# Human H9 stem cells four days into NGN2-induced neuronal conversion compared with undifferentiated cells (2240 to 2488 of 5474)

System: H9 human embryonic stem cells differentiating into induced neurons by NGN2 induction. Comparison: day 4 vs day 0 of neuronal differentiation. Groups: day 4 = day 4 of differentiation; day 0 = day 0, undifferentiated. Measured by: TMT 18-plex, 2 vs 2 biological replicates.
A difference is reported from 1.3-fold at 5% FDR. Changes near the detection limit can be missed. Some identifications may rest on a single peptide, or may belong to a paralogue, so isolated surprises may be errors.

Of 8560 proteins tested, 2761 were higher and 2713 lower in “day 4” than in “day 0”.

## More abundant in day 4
Gene name,Description,Fold change,Consistent replicates
IL17RC,Interleukin-17 receptor C,2.1-fold,2/2
RUNDC3A,RUN domain-containing protein 3A,2.1-fold,2/2
RNASEL,2-5A-dependent ribonuclease,2.1-fold,2/2
EXOG,"Nuclease EXOG, mitochondrial",2.1-fold,2/2
TSC22D2,TSC22 domain family protein 2,2.1-fold,2/2
A0A6Q8PFP0,"readthrough, Cyclin N-terminal domain-containing protein",2.1-fold,2/2
CTNS,Cystinosin,2.1-fold,2/2
NKTR,NK-tumor recognition protein,2.1-fold,2/2
CCDC117,Coiled-coil domain-containing protein 117,2.1-fold,2/2
ATPAF2,ATP synthase mitochondrial F1 complex assembly factor 2,2.1-fold,2/2
MTHFSD,Methenyltetrahydrofolate synthase domain-containing protein,2.1-fold,2/2
ERFE,Erythroferrone,2.1-fold,2/2
CCDC18,Coiled-coil domain-containing protein 18,2.1-fold,2/2
ACADVL,"Very long-chain specific acyl-CoA dehydrogenase, mitochondrial",2.1-fold,2/2
PREX1,"Phosphatidylinositol 3,4,5-trisphosphate-dependent Rac exchanger 1 protein",2.1-fold,2/2
DAP,Death-associated protein 1,2.1-fold,2/2
AK3,"GTP:AMP phosphotransferase AK3, mitochondrial",2.1-fold,2/2
SERINC1,Serine incorporator 1,2.1-fold,2/2
NECTIN3,Nectin-3,2.1-fold,2/2
RPS6KA5,Ribosomal protein S6 kinase alpha-5,2.1-fold,2/2
TTC39A,Tetratricopeptide repeat protein 39A,2.1-fold,2/2
CDC42EP2,Cdc42 effector protein 2,2.1-fold,2/2
EGLN1,Egl nine homolog 1,2.1-fold,2/2
FANCB,Fanconi anemia group B protein,2.1-fold,2/2
PRMT6,Protein arginine N-methyltransferase 6,2.1-fold,2/2
EIF4E3,Eukaryotic translation initiation factor 4E type 3,2.1-fold,2/2
MAPKAPK2,MAP kinase-activated protein kinase 2,2.1-fold,2/2
RANBP17,Ran-binding protein 17,2.1-fold,2/2
MPI,Mannose-6-phosphate isomerase,2.1-fold,2/2
ERBIN,Erbin,2.1-fold,2/2
PRKAR2B,cAMP-dependent protein kinase type II-beta regulatory subunit,2.1-fold,2/2
EML1,Echinoderm microtubule-associated protein-like 1,2.1-fold,2/2
MOB1B,MOB kinase activator 1B,2.1-fold,2/2
BCAS3,BCAS3 microtubule associated cell migration factor,2.1-fold,2/2
PDXP,Chronophin,2.1-fold,2/2
NRXN2,Neurexin-2,2.1-fold,2/2
NTPCR,Cancer-related nucleoside-triphosphatase,2.1-fold,2/2
POMGNT1,"Protein O-linked-mannose beta-1,2-N-acetylglucosaminyltransferase 1",2.1-fold,2/2
ALG9,"Alpha-1,2-mannosyltransferase ALG9",2.1-fold,2/2
TMEM53,Transmembrane protein 53,2.1-fold,2/2
RABEP1,Rab GTPase-binding effector protein 1,2.1-fold,2/2
WDR48,WD repeat-containing protein 48,2.1-fold,2/2
SLC38A10,Solute carrier family 38 member 10,2.1-fold,2/2
TMEM97,Sigma intracellular receptor 2,2.1-fold,2/2
EPDR1,Mammalian ependymin-related protein 1,2.1-fold,2/2
STK38,Serine/threonine-protein kinase 38,2.1-fold,2/2
E2F7,Transcription factor E2F7,2.1-fold,2/2
FERRY3,Ferry endosomal RAB5 effector complex subunit 3,2.1-fold,2/2
RALBP1,RalA-binding protein 1,2.1-fold,2/2
DGKD,Diacylglycerol kinase delta,2.1-fold,2/2
CLCN4,H(+)/Cl(-) exchange transporter 4,2.1-fold,2/2
CSMD1,CUB and sushi domain-containing protein 1,2.1-fold,2/2
CDK6,Cyclin-dependent kinase 6,2.1-fold,2/2
RYR1,Ryanodine receptor 1,2.1-fold,2/2
ASAP1,"Arf-GAP with SH3 domain, ANK repeat and PH domain-containing protein 1",2.1-fold,2/2
CMTR1,Cap-specific mRNA (nucleoside-2'-O-)-methyltransferase 1,2.1-fold,2/2
RAD23A,UV excision repair protein RAD23 homolog A,2.1-fold,2/2
AGFG2,Arf-GAP domain and FG repeat-containing protein 2,2.1-fold,2/2
FCSK,L-fucose kinase,2.1-fold,2/2
CLYBL,"Citramalyl-CoA lyase, mitochondrial",2.1-fold,2/2
GSTM4,Glutathione S-transferase Mu 4,2.1-fold,2/2
TTC13,Tetratricopeptide repeat protein 13,2.1-fold,2/2
NUMBL,Numb-like protein,2.1-fold,2/2
TGFBR1,TGF-beta receptor type-1,2.1-fold,2/2
ADK,Adenosine kinase,2.1-fold,2/2
ATP2B1,Plasma membrane calcium-transporting ATPase 1,2.1-fold,2/2
STX1B,Syntaxin-1B,2.1-fold,2/2
BORCS5,BLOC-1-related complex subunit 5,2.1-fold,2/2
SPRYD7,SPRY domain-containing protein 7,2.1-fold,2/2
PRKCG,Protein kinase C gamma type,2.1-fold,2/2
TBC1D20,TBC1 domain family member 20,2.1-fold,2/2
TMTC4,Protein O-mannosyl-transferase TMTC4,2.1-fold,2/2
PSTPIP2,Proline-serine-threonine phosphatase-interacting protein 2,2.1-fold,2/2
GYPC,Glycophorin-C,2.1-fold,2/2
PDE6D,"Retinal rod rhodopsin-sensitive cGMP 3',5'-cyclic phosphodiesterase subunit delta",2.1-fold,2/2
MICALL1,MICAL-like protein 1,2.1-fold,2/2
LRFN3,Leucine-rich repeat and fibronectin type-III domain-containing protein 3,2.1-fold,2/2
ERO1B,ERO1-like protein beta,2.1-fold,2/2
IFI16,Gamma-interferon-inducible protein 16,2.1-fold,2/2
ATP11A,Phospholipid-transporting ATPase IH,2.1-fold,2/2
BIN3,Bridging integrator 3,2.1-fold,2/2
SRSF12,Serine/arginine-rich splicing factor 12,2.1-fold,2/2
NCSTN,Nicastrin,2.1-fold,2/2
ADAM22,Disintegrin and metalloproteinase domain-containing protein 22,2.1-fold,2/2
RGS7,Regulator of G-protein signaling 7,2.1-fold,2/2
ILKAP,Integrin-linked kinase-associated serine/threonine phosphatase 2C,2.1-fold,2/2
FAM114A2,Protein FAM114A2,2.1-fold,2/2
FLRT3,Leucine-rich repeat transmembrane protein FLRT3,2.1-fold,2/2
ZNF362,Zinc finger protein 362,2.1-fold,2/2
TNIP1,TNFAIP3-interacting protein 1,2.1-fold,2/2
KCNN1,Small conductance calcium-activated potassium channel protein 1,2.1-fold,2/2
BSN,Protein bassoon,2.1-fold,2/2
PCDHB14,Protocadherin beta-14,2-fold,2/2
SPC24,"Isoform of Q8NBT2, Kinetochore protein Spc24",2-fold,2/2
BCS1L,Mitochondrial chaperone BCS1,2-fold,2/2
CDC25B,M-phase inducer phosphatase 2,2-fold,2/2
UACA,Uveal autoantigen with coiled-coil domains and ankyrin repeats,2-fold,2/2
TMEM65,Transmembrane protein 65,2-fold,2/2
WIPI1,WD repeat domain phosphoinositide-interacting protein 1,2-fold,2/2
SUCLG2,"Succinate--CoA ligase [GDP-forming] subunit beta, mitochondrial",2-fold,2/2
DIP2C,Disco-interacting protein 2 homolog C,2-fold,2/2
DCAF6,DDB1- and CUL4-associated factor 6,2-fold,2/2
ZC3HAV1L,Zinc finger CCCH-type antiviral protein 1-like,2-fold,2/2
RAP1GDS1,Rap1 GTPase-GDP dissociation stimulator 1,2-fold,2/2
BAX,Apoptosis regulator BAX,2-fold,2/2
ANP32B,Acidic leucine-rich nuclear phosphoprotein 32 family member B,2-fold,2/2
RRAGA,Ras-related GTP-binding protein A,2-fold,2/2
CGGBP1,CGG triplet repeat-binding protein 1,2-fold,2/2
CRMP1,Dihydropyrimidinase-related protein 1,2-fold,2/2
SNAPIN,SNARE-associated protein Snapin,2-fold,2/2
TMCC1,Transmembrane and coiled-coil domains protein 1,2-fold,2/2
ZNF445,Zinc finger protein 445,2-fold,2/2
TMEM123,Porimin,2-fold,2/2
CBARP,Voltage-dependent calcium channel beta subunit-associated regulatory protein,2-fold,2/2
MRPL30,Large ribosomal subunit protein uL30m,2-fold,2/2
COMMD5,COMM domain-containing protein 5,2-fold,2/2
PMVK,Phosphomevalonate kinase,2-fold,2/2
PURG,Purine-rich element-binding protein gamma,2-fold,2/2
RCAN1,Calcipressin-1,2-fold,2/2
LANCL2,LanC-like protein 2,2-fold,2/2
SOX11,Transcription factor SOX-11,2-fold,2/2
LPIN2,Phosphatidate phosphatase LPIN2,2-fold,2/2
PLIN2,Perilipin-2,2-fold,2/2
SPNS1,Protein spinster homolog 1,2-fold,2/2

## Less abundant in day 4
Gene,Protein name,Fold change,Consistent replicates
TXNDC9,Thioredoxin domain-containing protein 9,2-fold,2/2
KLHDC4,Kelch domain-containing protein 4,2-fold,2/2
TAGLN2,Transgelin-2,2-fold,2/2
SAV1,Protein salvador homolog 1,2-fold,2/2
ZCCHC9,Zinc finger CCHC domain-containing protein 9,2-fold,2/2
TEDC1,Tubulin epsilon and delta complex protein 1,2-fold,2/2
NOC4L,Nucleolar complex protein 4 homolog,2-fold,2/2
RPL23A,Large ribosomal subunit protein uL23,2-fold,2/2
BEX3,Protein BEX3,2-fold,2/2
RPL19,Large ribosomal subunit protein eL19,2-fold,2/2
ITPRIP,"Inositol 1,4,5-trisphosphate receptor-interacting protein",2-fold,2/2
CMIP,C-Maf-inducing protein,2-fold,2/2
EIF2S2,Eukaryotic translation initiation factor 2 subunit 2,2-fold,2/2
CIB1,Calcium and integrin-binding protein 1,2-fold,2/2
SEH1L,Nucleoporin SEH1,2-fold,2/2
ATG101,Autophagy-related protein 101,2-fold,2/2
RPUSD3,Mitochondrial mRNA pseudouridine synthase RPUSD3,2-fold,2/2
XIAP,E3 ubiquitin-protein ligase XIAP,2-fold,2/2
RAD18,E3 ubiquitin-protein ligase RAD18,2-fold,2/2
WWTR1,WW domain-containing transcription regulator protein 1,2-fold,2/2
UTP3,Something about silencing protein 10,2-fold,2/2
CFAP298,Cilia- and flagella-associated protein 298,2-fold,2/2
QTRT2,Queuine tRNA-ribosyltransferase accessory subunit 2,2-fold,2/2
UBE3D,E3 ubiquitin-protein ligase E3D,2-fold,2/2
HSPB8,Heat shock protein beta-8,2-fold,2/2
RIPK1,Receptor-interacting serine/threonine-protein kinase 1,2-fold,2/2
GPBP1,Vasculin,2-fold,2/2
RAB5A,Ras-related protein Rab-5A,2-fold,2/2
PITPNM1,Membrane-associated phosphatidylinositol transfer protein 1,2-fold,2/2
HMGA2,High mobility group protein HMGI-C,2-fold,2/2
ESYT1,Extended synaptotagmin-1,2-fold,2/2
DOCK4,Dedicator of cytokinesis protein 4,2-fold,2/2
RPS19,Small ribosomal subunit protein eS19,2-fold,2/2
DNAJC2,DnaJ homolog subfamily C member 2,2-fold,2/2
PPHLN1,Periphilin-1,2-fold,2/2
ZNF273,Zinc finger protein 273,2-fold,2/2
FAM20C,Extracellular serine/threonine protein kinase FAM20C,2-fold,2/2
RPL7L1,Ribosomal protein uL30-like,2-fold,2/2
CUL4A,Cullin-4A,1.9-fold,2/2
MTFP1,Mitochondrial fission process protein 1,1.9-fold,2/2
MRPL52,Large ribosomal subunit protein mL52,1.9-fold,2/2
DNMT3A,DNA (cytosine-5)-methyltransferase 3A,1.9-fold,2/2
XRN2,5'-3' exoribonuclease 2,1.9-fold,2/2
SMARCA1,SWI/SNF-related matrix-associated actin-dependent regulator of chromatin subfamily A member 1,1.9-fold,2/2
STRBP,Spermatid perinuclear RNA-binding protein,1.9-fold,2/2
ATAD5,ATPase family AAA domain-containing protein 5,1.9-fold,2/2
LRRC45,Leucine-rich repeat-containing protein 45,1.9-fold,2/2
ZNF202,Zinc finger protein 202,1.9-fold,2/2
B4GALT4,"Beta-1,4-galactosyltransferase 4",1.9-fold,2/2
MAP2K1,Dual specificity mitogen-activated protein kinase kinase 1,1.9-fold,2/2
PSMB9,Proteasome subunit beta type-9,1.9-fold,2/2
MGAT4B,"Alpha-1,3-mannosyl-glycoprotein 4-beta-N-acetylglucosaminyltransferase B",1.9-fold,2/2
TM9SF2,Transmembrane 9 superfamily member 2,1.9-fold,2/2
FBLN1,Fibulin-1,1.9-fold,2/2
UTP14A,U3 small nucleolar RNA-associated protein 14 homolog A,1.9-fold,2/2
OFD1,Centriole and centriolar satellite protein OFD1,1.9-fold,2/2
NUP107,Nuclear pore complex protein Nup107,1.9-fold,2/2
CHD1,Chromodomain-helicase-DNA-binding protein 1,1.9-fold,2/2
KHDRBS1,"KH domain-containing, RNA-binding, signal transduction-associated protein 1",1.9-fold,2/2
PHIP,PH-interacting protein,1.9-fold,2/2
CRYM,Ketimine reductase mu-crystallin,1.9-fold,2/2
NPM1,Nucleophosmin,1.9-fold,2/2
CD83,CD83 antigen,1.9-fold,2/2
KIF21A,Kinesin-like protein KIF21A,1.9-fold,2/2
DDX3X,ATP-dependent RNA helicase DDX3X,1.9-fold,2/2
UCK1,Uridine-cytidine kinase 1,1.9-fold,2/2
ZC3H15,Zinc finger CCCH domain-containing protein 15,1.9-fold,2/2
EIF1AX,"Eukaryotic translation initiation factor 1A, X-chromosomal",1.9-fold,2/2
ERAL1,"GTPase Era, mitochondrial",1.9-fold,2/2
ABHD17B,Alpha/beta hydrolase domain-containing protein 17B,1.9-fold,2/2
ADAT2,tRNA-specific adenosine deaminase 2,1.9-fold,2/2
CAPRIN1,Caprin-1,1.9-fold,2/2
ACSL3,Fatty acid CoA ligase Acsl3,1.9-fold,2/2
ZCCHC7,Zinc finger CCHC domain-containing protein 7,1.9-fold,2/2
RSL1D1,Ribosomal L1 domain-containing protein 1,1.9-fold,2/2
ELAC2,Zinc phosphodiesterase ELAC protein 2,1.9-fold,2/2
ATF7IP,Activating transcription factor 7-interacting protein 1,1.9-fold,2/2
ICE2,Little elongation complex subunit 2,1.9-fold,2/2
RPL34,Large ribosomal subunit protein eL34,1.9-fold,2/2
SMARCA5,SWI/SNF-related matrix-associated actin-dependent regulator of chromatin subfamily A member 5,1.9-fold,2/2
PLS1,Plastin-1,1.9-fold,2/2
CDK5RAP1,Mitochondrial tRNA methylthiotransferase CDK5RAP1,1.9-fold,2/2
RPAP2,Putative RNA polymerase II subunit B1 CTD phosphatase RPAP2,1.9-fold,2/2
POM121C,Nuclear envelope pore membrane protein POM 121C,1.9-fold,2/2
SEPTIN5,Septin-5,1.9-fold,2/2
PUS7L,Pseudouridylate synthase PUS7L,1.9-fold,2/2
MLLT11,Protein AF1q,1.9-fold,2/2
C2CD2,C2 domain-containing protein 2,1.9-fold,2/2
ATAD3A,ATPase family AAA domain-containing protein 3A,1.9-fold,2/2
DDX10,Probable ATP-dependent RNA helicase DDX10,1.9-fold,2/2
SGMS1,Phosphatidylcholine:ceramide cholinephosphotransferase 1,1.9-fold,2/2
EIF3M,Eukaryotic translation initiation factor 3 subunit M,1.9-fold,2/2
TAF6,Transcription initiation factor TFIID subunit 6,1.9-fold,2/2
TTLL12,Tubulin--tyrosine ligase-like protein 12,1.9-fold,2/2
MIIP,Migration and invasion-inhibitory protein,1.9-fold,2/2
IMPDH2,Inosine-5'-monophosphate dehydrogenase 2,1.9-fold,2/2
PHF20,PHD finger protein 20,1.9-fold,2/2
SNAP23,Synaptosomal-associated protein 23,1.9-fold,2/2
GRWD1,Glutamate-rich WD repeat-containing protein 1,1.9-fold,2/2
HSPBP1,Hsp70-binding protein 1,1.9-fold,2/2
DPAGT1,UDP-N-acetylglucosamine--dolichyl-phosphate N-acetylglucosaminephosphotransferase,1.9-fold,2/2
PRC1,Protein regulator of cytokinesis 1,1.9-fold,2/2
RIPK2,Receptor-interacting serine/threonine-protein kinase 2,1.9-fold,2/2
RPS14,Small ribosomal subunit protein uS11,1.9-fold,2/2
NXT1,NTF2-related export protein 1,1.9-fold,2/2
CBY1,Protein chibby homolog 1,1.9-fold,2/2
ARMC9,LisH domain-containing protein ARMC9,1.9-fold,2/2
ADAT3,Probable inactive tRNA-specific adenosine deaminase-like protein 3,1.9-fold,2/2
RAB13,Ras-related protein Rab-13,1.9-fold,2/2
UGT3A2,UDP-glucuronosyltransferase 3A2,1.9-fold,2/2
MGME1,Mitochondrial genome maintenance exonuclease 1,1.9-fold,2/2
GTSE1,G2 and S phase-expressed protein 1,1.9-fold,2/2
RNF181,E3 ubiquitin-protein ligase RNF181,1.9-fold,2/2
QPCTL,Glutaminyl-peptide cyclotransferase-like protein,1.9-fold,2/2
RNPS1,RNA-binding protein with serine-rich domain 1,1.9-fold,2/2
SELENOF,Selenoprotein F,1.9-fold,2/2
SNCG,Gamma-synuclein,1.9-fold,2/2
BCCIP,BRCA2 and CDKN1A-interacting protein,1.9-fold,2/2
BUD13,BUD13 homolog,1.9-fold,2/2
TRIT1,tRNA dimethylallyltransferase,1.9-fold,2/2
XYLT2,Xylosyltransferase 2,1.9-fold,2/2
TES,Testin,1.9-fold,2/2
EEF1G,Elongation factor 1-gamma,1.9-fold,2/2
DDX28,Probable ATP-dependent RNA helicase DDX28,1.9-fold,2/2
PPP1CC,Serine/threonine-protein phosphatase PP1-gamma catalytic subunit,1.9-fold,2/2